Phosphatidylinositol composition of mouse NIH-3T3 fibroblasts under 24 h thapsigargin

NIH-3T3 mouse fibroblasts were treated for 24 hours with thapsigargin, an inhibitor of the ER calcium pump SERCA that causes ER stress and activates the unfolded protein response, or with DMSO vehicle. Targeted LC-MS/MS then quantified individual phosphatidylinositol species, which differ in their two fatty acyl chains. The study links the SCD1 product PI(18:1/18:1) to protection against such stress.

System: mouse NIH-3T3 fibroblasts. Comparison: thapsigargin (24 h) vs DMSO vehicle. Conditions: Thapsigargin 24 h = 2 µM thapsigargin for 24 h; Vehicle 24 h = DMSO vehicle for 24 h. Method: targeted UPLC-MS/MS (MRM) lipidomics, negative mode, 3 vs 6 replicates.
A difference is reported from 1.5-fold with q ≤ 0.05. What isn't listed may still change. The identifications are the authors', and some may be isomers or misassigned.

Of 12 compounds tested, 6 were higher and none lower in “Thapsigargin 24 h” than in “Vehicle 24 h”.

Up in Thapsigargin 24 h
PI 16:0_18:1; 2.5×, 3/3 agree
PI 16:0_20:3; 2.1×, 3/3 agree
PI 18:0_20:3; 1.8×, 3/3 agree
PI 18:0_22:5; 1.8×, 3/3 agree
PI 18:0_22:6; 1.7×, 3/3 agree
PI 16:1_18:1; 1.6×, 3/3 agree

Six species rise. They include polyunsaturated species carrying 20:3, 22:5 or 22:6 chains, and also the palmitate- and palmitoleate-containing PI 16:0_18:1 and PI 16:1_18:1. The values are shares of total PI, not absolute amounts.